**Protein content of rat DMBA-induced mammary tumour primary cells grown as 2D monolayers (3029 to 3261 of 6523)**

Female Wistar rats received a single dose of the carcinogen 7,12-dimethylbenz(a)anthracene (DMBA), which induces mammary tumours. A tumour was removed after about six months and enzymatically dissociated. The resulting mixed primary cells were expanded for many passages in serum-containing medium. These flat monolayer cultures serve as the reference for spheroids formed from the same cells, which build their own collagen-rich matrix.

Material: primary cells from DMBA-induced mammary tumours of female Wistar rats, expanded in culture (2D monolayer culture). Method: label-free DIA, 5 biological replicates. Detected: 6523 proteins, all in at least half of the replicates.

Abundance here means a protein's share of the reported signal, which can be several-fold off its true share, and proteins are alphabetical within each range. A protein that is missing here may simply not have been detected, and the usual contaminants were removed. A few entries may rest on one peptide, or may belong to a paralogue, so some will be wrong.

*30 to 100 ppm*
{"Gene": "Aaas", "Accession": "A0A8I5YCH6"}
{"Gene": "AABR07006081.1", "Accession": "A0A8I6GBT2"}
{"Gene": "Abraxas2", "Accession": "D4A415"}
{"Gene": "Acp5", "Accession": "P29288"}
{"Gene": "Adh7", "Accession": "P41682"}
{"Gene": "Ado", "Accession": "A0A8I5ZWY4"}
{"Gene": "Agfg1", "Accession": "Q4KLH5"}
{"Gene": "Akap7", "Accession": "Q6JP77"}
{"Gene": "Alkbh3", "Accession": "Q5XIC8"}
{"Gene": "Alox15", "Accession": "Q02759"}
{"Gene": "Anapc4", "Accession": "D3ZUB7"}
{"Gene": "Anapc5", "Accession": "A1L1K3"}
{"Gene": "Araf", "Accession": "P14056"}
{"Gene": "Arg1", "Accession": "P07824"}
{"Gene": "Armc10", "Accession": "B1WBW4"}
{"Gene": "Asap2", "Accession": "A0A8I5ZRL8"}
{"Gene": "Asmtl", "Accession": "A0A8I6AKB0"}
{"Gene": "B3galnt1", "Accession": "Q6AY39"}
{"Gene": "Bag1", "Accession": "B0K019"}
{"Gene": "Bak1", "Accession": "F7EQF3"}
{"Gene": "Bcar1", "Accession": "Q63767"}
{"Gene": "Bola3", "Accession": "D3ZT98"}
{"Gene": "Btaf1", "Accession": "A0A8I5ZQD2"}
{"Gene": "C10h5orf15", "Accession": "D3ZQ77"}
{"Gene": "Cab39", "Accession": "Q5XIJ7"}
{"Gene": "Camk1", "Accession": "Q63450"}
{"Gene": "Cbfb", "Accession": "Q66HA7"}
{"Gene": "Cbl", "Accession": "A0A8I6G3R2"}
{"Gene": "Cbx1", "Accession": "A0A8I5ZM96"}
{"Gene": "Ccar2", "Accession": "F1LM55"}
{"Gene": "Ccdc115", "Accession": "B2GV96"}
{"Gene": "Ccdc25", "Accession": "D4AAU6"}
{"Gene": "Cdc123", "Accession": "Q62834"}
{"Gene": "Cdc73", "Accession": "Q4V8C8"}
{"Gene": "Cdk4", "Accession": "P35426"}
{"Gene": "Cdkn2aipnl", "Accession": "Q5RK03"}
{"Gene": "Cdkn2b", "Accession": "P55272"}
{"Gene": "Cers6", "Accession": "A0A8I6A742"}
{"Gene": "Cert1", "Accession": "D4ACN6"}
{"Gene": "Chchd4", "Accession": "Q5BJN5"}
{"Gene": "Chek2", "Accession": "Q9R019"}
{"Gene": "Cherp", "Accession": "D3ZAX5"}
{"Gene": "Chm", "Accession": "P37727"}
{"Gene": "Chmp1a", "Accession": "A0A8I6GLB8"}
{"Gene": "Chmp6", "Accession": "D3ZDR2"}
{"Gene": "Clcn7", "Accession": "P51799"}
{"Gene": "Col4a2", "Accession": "F1M6Q3"}
{"Gene": "Commd3", "Accession": "Q6P9U3"}
{"Gene": "Cryzl1", "Accession": "Q5XI39"}
{"Gene": "Ctif", "Accession": "D3ZD47"}
{"Gene": "Cul2", "Accession": "A0A8I6G8I6"}
{"Gene": "Cyb5r1", "Accession": "Q5EB81"}
{"Gene": "Czib", "Accession": "Q498R7"}
{"Gene": "Dctn6", "Accession": "D4ADD8"}
{"Gene": "Ddx20", "Accession": "F1MAM8"}
{"Gene": "Ddx21", "Accession": "Q3B8Q1"}
{"Gene": "Dhx58", "Accession": "D3ZD46"}
{"Gene": "Dimt1", "Accession": "A0A8I6G2S6"}
{"Gene": "Dlgap4", "Accession": "P97839"}
{"Gene": "Dnajc2", "Accession": "Q7TQ20"}
{"Gene": "Dnajc5", "Accession": "P60905"}
{"Gene": "Dph5", "Accession": "Q569A7"}
{"Gene": "Dpp9", "Accession": "A0A8I6GBE0"}
{"Gene": "Dus3l", "Accession": "Q3KRC5"}
{"Gene": "Dusp3", "Accession": "A0A8I6AF61"}
{"Gene": "Dyrk1a", "Accession": "Q63470"}
{"Gene": "Edc3", "Accession": "F1M7Z1"}
{"Gene": "Egln1", "Accession": "P59722"}
{"Gene": "Elac2", "Accession": "Q8CGS5"}
{"Gene": "Eny2", "Accession": "A0A8I5ZVD6"}
{"Gene": "Epm2aip1", "Accession": "F1M471"}
{"Gene": "Exoc2", "Accession": "O54921"}
{"Gene": "Exoc4", "Accession": "Q62824"}
{"Gene": "Fahd2a", "Accession": "B2RYW9"}
{"Gene": "Fam241a", "Accession": "A0A8I5ZRI5"}
{"Gene": "Fhod1", "Accession": "A0A0G2JZ38"}
{"Gene": "Flad1", "Accession": "D4A4P4"}
{"Gene": "Fmr1nb", "Accession": "A0A0G2K2Z5"}
{"Gene": "Fn3krp", "Accession": "B2RYN1"}
{"Gene": "Gatd1", "Accession": "M0R4Z8"}
{"Gene": "Gnpda2", "Accession": "B5DEZ6"}
{"Gene": "Golga3", "Accession": "D3ZLD5"}
{"Gene": "Gpc1", "Accession": "P35053"}
{"Gene": "Gpd1l1", "Accession": "D3ZAP9"}
{"Gene": "Gtf2a2", "Accession": "O08950"}
{"Gene": "H2ax", "Accession": "D3ZXP3"}
{"Gene": "Hibch", "Accession": "Q5XIE6"}
{"Gene": "Hmgn5", "Accession": "B4F777"}
{"Gene": "Hsd11b1", "Accession": "P16232"}
{"Gene": "Hspa2", "Accession": "P14659"}
{"Gene": "Igbp1", "Accession": "O08836"}
{"Gene": "Irf9", "Accession": "A0A8I5ZQE9"}
{"Gene": "Itch", "Accession": "A0A0G2K9T1"}
{"Gene": "Kif1b/Kif1a", "Accession": "O88658"}
{"Gene": "Klhl22", "Accession": "D3ZZC3"}
{"Gene": "L3hypdh", "Accession": "D3ZV91"}
{"Gene": "Lactb2", "Accession": "Q561R9"}
{"Gene": "Lamb2", "Accession": "P15800"}
{"Gene": "Lancl1", "Accession": "Q9QX69"}
{"Gene": "Lemd3", "Accession": "A0A8I6GK62"}
{"Gene": "Limd2", "Accession": "Q4KM31"}
{"Gene": "Lix1l", "Accession": "Q5PQQ7"}
{"Gene": "Llgl1", "Accession": "Q8K4K5"}
{"Gene": "Lrrc57", "Accession": "Q5FVI3"}
{"Gene": "Luc7l3", "Accession": "D3ZFB2"}
{"Gene": "Lysmd2", "Accession": "A0A8J8XSR6"}
{"Gene": "Man2b1", "Accession": "F7FG85"}
{"Gene": "Manbal", "Accession": "Q5BJY8"}
{"Gene": "Map2k3", "Accession": "M0R7E7"}
{"Gene": "Map2k4", "Accession": "Q4KSH6"}
{"Gene": "Mark3", "Accession": "Q8VHF0"}
{"Gene": "Mcrip1", "Accession": "B0BN72"}
{"Gene": "Mea1", "Accession": "Q5FVH7"}
{"Gene": "Mettl9", "Accession": "D3ZZ04"}
{"Gene": "Micu1", "Accession": "Q6P6Q9"}
{"Gene": "Micu2", "Accession": "Q99P63"}
{"Gene": "Mink1", "Accession": "F1LP90"}
{"Gene": "Mmp2", "Accession": "P33436"}
{"Gene": "Mmut", "Accession": "D3ZKG1"}
{"Gene": "Mroh1", "Accession": "A0A0G2JV05"}
{"Gene": "Mrpl15", "Accession": "A0A8I6A254"}
{"Gene": "Mrpl22", "Accession": "P0C2C0"}
{"Gene": "Mrps30", "Accession": "A0A8I6AUY4"}
{"Gene": "Mrps34", "Accession": "D4ABM5"}
{"Gene": "Mrps9", "Accession": "B0BN68"}
{"Gene": "Msi2", "Accession": "A0A8I6AQW7"}
{"Gene": "Mt-nd3", "Accession": "P05506"}
{"Gene": "Mt-nd4", "Accession": "P05508"}
{"Gene": "Mtss2", "Accession": "D4A3S6"}
{"Gene": "Myo9b/Myo9a", "Accession": "Q63358"}
{"Gene": "Naa30", "Accession": "D3ZWS6"}
{"Gene": "Naglu", "Accession": "D3ZZL3"}
{"Gene": "Ncapd2", "Accession": "A0A0G2JWH3"}
{"Gene": "Ncs1", "Accession": "P62168"}
{"Gene": "Ndc1", "Accession": "Q6AXN4"}
{"Gene": "Ndufb8", "Accession": "F7F9K9"}
{"Gene": "Nek6", "Accession": "P59895"}
{"Gene": "Nelfb", "Accession": "D4ACV0"}
{"Gene": "Nfatc4", "Accession": "D3Z9H7"}
{"Gene": "Nipsnap2", "Accession": "Q5RK08"}
{"Gene": "Nlrx1", "Accession": "Q5FVQ8"}
{"Gene": "Npc1", "Accession": "G3V7K5"}
{"Gene": "Numb", "Accession": "Q2LC84"}
{"Gene": "Nup188", "Accession": "F1LRC6"}
{"Gene": "Nxf1", "Accession": "O88984"}
{"Gene": "Oas1a", "Accession": "Q05961"}
{"Gene": "Osgep", "Accession": "Q9WVS2"}
{"Gene": "Pacs1", "Accession": "O88588"}
{"Gene": "Pbx1", "Accession": "Q6MG87"}
{"Gene": "Pdcd2l", "Accession": "D3ZSC2"}
{"Gene": "Pdcl", "Accession": "Q63737"}
{"Gene": "Pdp1", "Accession": "O88483"}
{"Gene": "Pex19", "Accession": "Q9QYU1"}
{"Gene": "Pgpep1", "Accession": "Q76IC5"}
{"Gene": "Phf5a", "Accession": "P83871"}
{"Gene": "Pigt", "Accession": "A0A8I6GIH3"}
{"Gene": "Pip4k2b/Pip4k2a", "Accession": "O88377"}
{"Gene": "Plcb3", "Accession": "Q99JE6"}
{"Gene": "Plrg1", "Accession": "Q9WUC8"}
{"Gene": "Pnpt1", "Accession": "G3V6G7"}
{"Gene": "Ppig", "Accession": "O55035"}
{"Gene": "Ppil3", "Accession": "Q812D3"}
{"Gene": "Ppp1r14a", "Accession": "Q99MC0"}
{"Gene": "Ppp1r9b", "Accession": "O35274"}
{"Gene": "Ppp2r5e", "Accession": "A0A8I5ZMG6"}
{"Gene": "Psen2", "Accession": "O88777"}
{"Gene": "Ptpmt1", "Accession": "P0C089"}
{"Gene": "Ptpn23", "Accession": "O88902"}
{"Gene": "Ptpn9", "Accession": "Q641Z2"}
{"Gene": "Qrich1", "Accession": "A0A8I6AW46"}
{"Gene": "Rab12", "Accession": "P35284"}
{"Gene": "Rabep2", "Accession": "Q62835"}
{"Gene": "Rap2a", "Accession": "A0A0G2JTW1"}
{"Gene": "Rbm10", "Accession": "P70501"}
{"Gene": "Rfc4", "Accession": "B4F778"}
{"Gene": "Rfc5", "Accession": "B5DF29"}
{"Gene": "Rictor", "Accession": "A0A8I5ZNG4"}
{"Gene": "Rnf40", "Accession": "Q8CJB9"}
{"Gene": "Rpap3", "Accession": "Q68FQ7"}
{"Gene": "Rprd1b", "Accession": "B5DEK0"}
{"Gene": "Rtf1", "Accession": "A0A8I6AGX2"}
{"Gene": "Rtf2", "Accession": "Q3T1J8"}
{"Gene": "Sash1", "Accession": "A0A8I6GLI1"}
{"Gene": "Serpinf1", "Accession": "A0A8J8XL70"}
{"Gene": "Sf3b6", "Accession": "A0A8I6AFT8"}
{"Gene": "Slc12a4", "Accession": "Q63632"}
{"Gene": "Slc30a5", "Accession": "D3ZY54"}
{"Gene": "Slc33a1", "Accession": "Q6AYY8"}
{"Gene": "Slc35a2", "Accession": "A0A8I6G5I8"}
{"Gene": "Slc35e1", "Accession": "P0C6B1"}
{"Gene": "Slc41a3", "Accession": "Q3SWT5"}
{"Gene": "Smpd2", "Accession": "Q9ET64"}
{"Gene": "Snf8", "Accession": "Q5RK19"}
{"Gene": "Snrpb2", "Accession": "B5DEQ4"}
{"Gene": "Snrpe", "Accession": "A0A8I6GKG1"}
{"Gene": "Spg7", "Accession": "Q7TT47"}
{"Gene": "Sphk2", "Accession": "Q6AYB2"}
{"Gene": "Spns1", "Accession": "Q2YDU8"}
{"Gene": "Spon2", "Accession": "Q9WV75"}
{"Gene": "Srbd1", "Accession": "D4A9B0"}
{"Gene": "Srrm1", "Accession": "A0A8I5ZV38"}
{"Gene": "St3gal4", "Accession": "P61131"}
{"Gene": "Supv3l1", "Accession": "Q5EBA1"}
{"Gene": "Synj2", "Accession": "O55207"}
{"Gene": "Synpo2", "Accession": "D4A702"}
{"Gene": "Syvn1", "Accession": "F7FG68"}
{"Gene": "Tanc1", "Accession": "Q6F6B3"}
{"Gene": "Tatdn1", "Accession": "A0A8I6AHP3"}
{"Gene": "Tbc1d13", "Accession": "D4AEG7"}
{"Gene": "Tbrg4", "Accession": "Q5M9G9"}
{"Gene": "Tle3", "Accession": "Q9JIT3"}
{"Gene": "Tmed1", "Accession": "Q5BK85"}
{"Gene": "Tmem106a", "Accession": "Q5BK83"}
{"Gene": "Tmtc3", "Accession": "D3ZUJ8"}
{"Gene": "Trabd", "Accession": "D3ZML4"}
{"Gene": "Trappc9", "Accession": "E9PU02"}
{"Gene": "Trim2", "Accession": "D3ZQG6"}
{"Gene": "Trim32", "Accession": "Q66H79"}
{"Gene": "Trim5", "Accession": "A0A0G2K6C7"}
{"Gene": "Trmt10a", "Accession": "Q4KLI2"}
{"Gene": "Trmt2a", "Accession": "A0A8I6AAN1"}
{"Gene": "Tsc22d4", "Accession": "Q3B8N7"}
{"Gene": "Tsg101", "Accession": "Q6IRE4"}
{"Gene": "Ttc38", "Accession": "D4ACL2"}
{"Gene": "Txndc15", "Accession": "Q5BJT4"}
{"Gene": "Txndc9", "Accession": "Q8K581"}
{"Gene": "Ube2q1", "Accession": "B2GV55"}
{"Gene": "Uckl1", "Accession": "A0A8I5ZVU1"}
{"Gene": "Uprt", "Accession": "A0A8I6G3Q5"}
{"Gene": "Vma21", "Accession": "D3ZM03"}
{"Gene": "Vti1a", "Accession": "Q9JI51"}
{"Gene": "Wdr26", "Accession": "F1LTR1"}
{"Gene": "Yme1l1", "Accession": "Q925S8"}